Uncharacterized protein (ELOA) in Cavia porcellus [H0VCS6]

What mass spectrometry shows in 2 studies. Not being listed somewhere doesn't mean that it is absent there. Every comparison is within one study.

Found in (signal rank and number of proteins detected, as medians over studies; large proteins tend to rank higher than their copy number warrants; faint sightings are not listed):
- retina  no. 2000 of 6600 (1 study)
- sclera  no. 2800 of 6100 (1 study)
- choroid  no. 3300 of 6700 (1 study)

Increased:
- aortic constriction plus isoproterenol heart failure vs sham control, in left ventricle free wall of guinea pig hearts: 1.5x (n=4)